== PEX5 Peroxisomal biogenesis factor 5 in Chlorocebus sabaeus ==

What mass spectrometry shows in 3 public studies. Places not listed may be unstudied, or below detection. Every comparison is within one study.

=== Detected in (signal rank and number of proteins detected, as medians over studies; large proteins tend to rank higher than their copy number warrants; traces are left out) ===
• Vero E6 cells (Chlorocebus sabaeus with Severe acute respiratory syndrome coronavirus 2)  no. 2800 of 5300 (2 studies, 2300 to 3400)
• Vero E6 cells  no. 3500 of 6100 (1 study)
• COS-7 cells  no. 5300 of 7900 (1 study)